## Inhibitor of carbonic anhydrase (Inhca), Mus musculus [Q9DBD0]

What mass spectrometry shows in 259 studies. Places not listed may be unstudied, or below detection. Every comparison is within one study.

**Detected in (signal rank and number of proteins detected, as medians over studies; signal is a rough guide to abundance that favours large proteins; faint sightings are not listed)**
• synovial fluid: no. 51 of 2000 (1 study)
• ascites: no. 76 of 1500 (2 studies, 57 to 95)
• blood serum: no. 41 of 350 (7 studies, 30 to 63)
• amniotic fluid: no. 52 of 530 (1 study)
• blood plasma: no. 57 of 440 (19 studies, middle half 46 to 68)
• bronchoalveolar lavage fluid: no. 58 of 320 (5 studies, 27 to 110)
• cerebrospinal fluid: no. 110 of 900 (8 studies, middle half 91 to 110)
• blood plasma (Mus musculus with Candida albicans): no. 86 of 450 (1 study)
• peritoneal fluid: no. 64 of 160 (1 study)
• urine: no. 240 of 1300 (2 studies, 190 to 290)
• feces (microbial community with Mus musculus): no. 180 of 750 (1 study)
• epididymal white adipose tissue: no. 530 of 4600 (4 studies, 290 to 740)
• brain interstitial fluid: no. 180 of 510 (1 study)
• subcutaneous white adipose tissue: no. 670 of 6100 (3 studies, 380 to 1200)
• bloodstream-form parasites (Trypanosoma brucei brucei with Mus musculus): no. 660 of 5300 (1 study)
• subcutaneous adipose tissue: no. 830 of 6200 (2 studies, 560 to 1100)
• visceral adipose tissue: no. 840 of 6300 (2 studies, 760 to 930)
• gonadal white adipose tissue: no. 370 of 1000 (1 study)
• saliva: no. 650 of 2700 (1 study)
• lung tumor: no. 910 of 4400 (1 study)
• bone marrow: no. 1200 of 7600 (2 studies, 530 to 1900)
• heart infarct border zone: no. 800 of 2900 (1 study)
• right atrium: no. 1100 of 5500 (2 studies, 540 to 1700)
• diaphragm: no. 1200 of 6100 (1 study)
• left atrium: no. 1100 of 5300 (2 studies, 600 to 1600)
• neuroblastoma tumor: no. 1500 of 8200 (2 studies, 1300 to 1700)
• pancreatic ductal adenocarcinoma xenograft (Homo sapiens with Mus musculus): no. 860 of 2800 (1 study)
• heart left ventricle: no. 1100 of 4600 (4 studies, 700 to 1300)
• adipose tissue: no. 1400 of 6500 (1 study)
• mammary xenograft tumor (Homo sapiens with Mus musculus): no. 1600 of 8100 (1 study)
• lung: no. 1400 of 6000 (16 studies, middle half 1000 to 2100)
• gonadal adipose tissue: no. 1500 of 6400 (1 study)
• sciatic nerve: no. 1100 of 3300 (3 studies, 1000 to 2100)
• rectus femoris muscle: no. 990 of 2700 (1 study)
• skin: no. 1000 of 2700 (3 studies, 800 to 4300)
• cecal contents (microbial community with Mus musculus): no. 860 of 1800 (1 study)
• heart: no. 1300 of 4200 (22 studies, middle half 1200 to 1700)
• ovary: no. 1700 of 6900 (2 studies, 1600 to 1800)
• left ventricle: no. 1500 of 4700 (6 studies, 880 to 2000)
• liver: no. 1600 of 4900 (75 studies, middle half 1200 to 2100)
• brown adipose tissue: no. 1600 of 4600 (9 studies, middle half 1400 to 2100)
• tendon: no. 1300 of 3000 (2 studies, 1100 to 1400)
• right ventricle: no. 1600 of 4800 (4 studies, 1000 to 2100)
• hepatocytes: no. 2000 of 6600 (3 studies, 1900 to 2600)
• calvaria: no. 1700 of 4600 (1 study)
• thoracic aorta: no. 2400 of 7900 (1 study)
• back skin: no. 1600 of 3600 (1 study)
• muscle: no. 1600 of 3500 (1 study)
• aorta: no. 1800 of 4000 (4 studies, 910 to 2400)
• soleus muscle: no. 2000 of 4500 (6 studies, 920 to 3000)
• tibialis anterior muscle: no. 1600 of 3000 (1 study)
• colon: no. 2400 of 5700 (6 studies, 1600 to 5500)
• gastrocnemius muscle: no. 1900 of 3800 (4 studies, 1300 to 2800)
• testis: no. 2600 of 6600 (6 studies, 1600 to 4300)
• T cells: no. 2000 of 4000 (1 study)
• kidney: no. 2600 of 5800 (16 studies, middle half 2100 to 3000)
• skeletal muscle: no. 2100 of 3800 (8 studies, middle half 1800 to 2300)
• quadriceps muscle: no. 2300 of 4200 (2 studies, 2000 to 2600)
• cardiomyocytes: no. 2800 of 5500 (1 study)
• pancreas: no. 3300 of 7400 (2 studies, 2300 to 4300)
• forepaw: no. 2300 of 3500 (1 study)
• intestine: no. 2800 of 5300 (2 studies, 1800 to 3800)
• submandibular gland: no. 2400 of 3900 (1 study)
• jejunum: no. 3600 of 7600 (2 studies, 2200 to 4900)
• sublingual gland: no. 2500 of 3900 (1 study)
• spleen: no. 3600 of 7500 (9 studies, middle half 1800 to 3800)
• stomach: no. 3700 of 7700 (3 studies, 3000 to 4800)
• primary hepatocytes: no. 3000 of 4900 (2 studies, 2800 to 3200)
• primary neurons: no. 4100 of 9200 (1 study)
• cecum: no. 2900 of 4200 (1 study)
• brain: no. 4300 of 8400 (4 studies, 2800 to 4600)
• small intestine: no. 4100 of 6900 (1 study)
• large intestine: no. 4300 of 7300 (1 study)
• blood myeloid cells: no. 4000 of 6000 (1 study)
• embryo head: no. 4900 of 7400 (1 study)

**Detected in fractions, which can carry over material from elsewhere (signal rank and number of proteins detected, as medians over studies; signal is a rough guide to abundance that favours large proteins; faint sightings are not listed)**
• mast cell intracellular traps, secretome: no. 3 of 440 (1 study)
• mast cells, secretome: no. 4 of 340 (1 study)
• blood serum, glycoprotein enrichment: no. 24 of 600 (1 study)
• primary hepatocytes, culture medium: no. 93 of 2900 (1 study)
• blood serum, depleted of abundant proteins: no. 50 of 570 (3 studies, 40 to 56)
• blood serum, HDL: no. 90 of 610 (1 study)
• bone marrow neutrophils, neutrophil extracellular traps (Mus musculus with SFTS virus): no. 400 of 4200 (1 study)
• blood plasma, extracellular vesicles: no. 300 of 1100 (2 studies, 200 to 390)
• liver, post-nuclear supernatant: no. 620 of 3800 (1 study)
• heart left ventricle, soluble fraction: no. 980 of 3800 (1 study)
• liver, cytoplasm: no. 1300 of 6600 (1 study)
• heart, membranes: no. 1400 of 4900 (1 study)

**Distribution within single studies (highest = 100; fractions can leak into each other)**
• right atrium 100, left atrium 97, left ventricle 61, right ventricle 44
• liver 100, kidney 48, brain 22
• cerebellum 100, hippocampus 72, cerebral cortex 18
• liver 100, kidney 64, brain 31
• subcutaneous white adipose tissue 100, gonadal adipose tissue 70, heart 65, skeletal muscle 54, down to brain 17

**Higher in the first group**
• day 17 vs day 11 — amniotic fluid of mouse fetuses — 2.1x (n=3)
• high-fat diet vs normal chow diet — aorta arch of adult male Ldlr-/- mice — 1.7x (n=5)
• activated vs naive — primary B cells from mouse lymph nodes — quantified only in Activated control (n=3)
• cold (5 °C) vs thermoneutral (30 °C), 3 weeks — small-protein-enriched blood plasma of male C57BL/6J mice — 1.7x (n=8)
• unilateral ureteral obstruction vs sham operation — kidney of adult mice — 17x (n=5)
• ischemia-reperfusion injury vs sham, both on control diet — kidney of male mice — 1.7x (n=3)
• Apc/Smad4 intestinal cancer cachexia vs wild-type littermates, males — liver of C57BL/6N-background mice — 1.4x (n=2)
• hepatocyte-specific Atg7 knockout vs control — cytoplasmic fraction of livers from 3-month-old C57BL/6 mice — 1.6x
• bleomycin-induced fibrosis at day 28 vs healthy day 0 — lung tissue of mice — 1.7x (n=4)
• bleomycin (21 days) vs PBS, in wild type — lung of adult C57BL/6J mice — 1.8x (n=3)
• cerulein-induced acute pancreatitis vs sham — pancreas of mice — 2.8x (n=6)
• treated vs untreated — proximal colon of mice — 1.8x (n=8)
• Ube2h conditional knockout (Vav1-Cre) vs wild type — sorted blood reticulocytes of mice — 1.9x (n=3)
• Maea conditional knockout (Vav1-Cre) vs wild type — sorted blood reticulocytes of mice — 1.8x (n=2)
• skin incision vs sham — skin of mice — 2.8x (n=3)
• corneal abrasion (18 h) vs basal, in Pax6+/+ mice — tears of adult female mice — quantified only in Female WT abraded (n=5)
• corneal abrasion (18 h) vs basal, in Pax6+/- mutant mice — tears of adult female mice — 11x (n=5)
• corneal abrasion (18 h) vs basal, in Pax6+/+ mice — tears of adult male mice — quantified only in Male WT abraded (n=5)
• human aromatase overexpression (AROM+) vs wild type — testis of 11-month-old male mice — 3.6x (n=3)
• proximal tubule megalin deletion vs Cre-negative control, before cardiac arrest and CPR — 24 h urine collections from adult LRP2(fl/fl);apoE-Cre mice — 2.9x (n=2)

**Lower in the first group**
• 5 days after Trypanosoma brucei brucei infection vs before infection, in control Black mice — blood plasma of C57BL/6 (Black) mice — 2.5x (n=4)
• 5 days after Trypanosoma brucei brucei infection vs before infection, in haptoglobin-knockout mice — blood plasma of haptoglobin-knockout mice — 1.9x (n=4)
• 12 days after Trypanosoma brucei brucei infection vs before infection, in haptoglobin-knockout mice — blood plasma of haptoglobin-knockout mice — 1.5x (n=3)
• malaria-associated ARDS at 7 days post-infection vs uninfected control — DTT/ACN-treated serum of adult male DBA/2 mice — 2.3x (n=4)
• 8 weeks high-fat diet vs 8 weeks regular chow — epididymal visceral white adipose tissue of mice — 1.7x (n=5)
• 4 weeks high-fat diet then 4 weeks chow vs 8 weeks regular chow — epididymal visceral white adipose tissue of mice — 2.6x (n=5)
• TGFB1 vs untreated, in wild-type hepatocytes — conditioned medium (secretome) of cultured wild-type mouse hepatocytes — quantified only in WT control (n=4)
• high-fat diet-induced obesity vs chow-fed control — inguinal white adipose tissue of adult male C57BL/6J mice — 1.7x (n=5)
• wild-type Citrobacter rodentium infection vs uninfected — intestinal epithelial cells isolated from the colon of mice — 1.6x (n=2)
• hepatocyte Tsc1 knockout with RagA GTP vs wild type — livers of adult female mice after 24 h fasting — 2.1x (n=4)
• liver-specific Lonp1 knockout vs wild type — liver of mice — 2.6x (n=3)
• Adh5 knockout vs wild type, both bleomycin-treated — lung of adult C57BL/6J mice — 1.7x (n=3)
• zileuton vs vehicle gel, both with imiquimod — back skin of adult mice — 1.6x (n=6)
• Mov10l1 conditional knockout vs littermate control — testes of adult mice — 1.7x (n=5)
• exercise training vs sedentary — triceps muscle of mice — 1.7x (n=5)

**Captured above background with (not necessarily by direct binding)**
• ER-targeted TurboID vs control AAV — streptavidin pull-downs of blood plasma from mice with hepatocyte-targeted AAV-TBG TurboID — 8.7x (n=3)
• membrane-tethered TurboID vs control AAV — streptavidin pull-downs of blood plasma from mice with hepatocyte-targeted AAV-TBG TurboID — 9x (n=3)

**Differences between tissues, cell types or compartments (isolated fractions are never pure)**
• kidney vs brain — Mus musculus — 2x higher (n=2)
• left atrium vs left ventricle — heart tissue of mice — 1.6x higher (n=3)
• lobule layer 8 vs lobule layer 1 — hepatocytes sorted by CD73 and E-cadherin from mouse liver — 1.6x lower (n=5)
• liver vs brain — Mus musculus — 4.5x higher (n=2)
• liver vs brain — Mus musculus — 3.2x higher (n=2)
• right atrium vs right ventricle — heart tissue of mice — 2.2x higher (n=3)
• tendon vs central muscle — soleus muscle of mice, dissected into parts — 1.9x higher (n=4)
• tendon vs muscle-tendon junction — soleus muscle of mice, dissected into parts — 5.6x higher (n=4)